== mKIAA0687 (non-specific serine/threonine protein kinase), Mus musculus [Q6ZQ68] ==

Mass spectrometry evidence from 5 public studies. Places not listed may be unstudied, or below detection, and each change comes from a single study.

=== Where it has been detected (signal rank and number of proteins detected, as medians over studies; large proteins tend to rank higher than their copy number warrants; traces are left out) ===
• head: #1800 of 5800 (1 study)
• embryo: #2300 of 5700 (1 study)
• gastruloids: #2500 of 5500 (1 study)
• fibroblasts: #3200 of 7900 (1 study)
• blood progenitor cells: #3400 of 8300 (1 study)
• posterior presomitic mesoderm: #4300 of 7400 (1 study)
• anterior presomitic mesoderm: #4400 of 7500 (1 study)
• somites: #4900 of 7500 (1 study)

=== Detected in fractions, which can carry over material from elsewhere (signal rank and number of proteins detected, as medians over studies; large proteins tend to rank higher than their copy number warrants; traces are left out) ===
• spinal cord, insoluble fraction: #1100 of 3800 (1 study)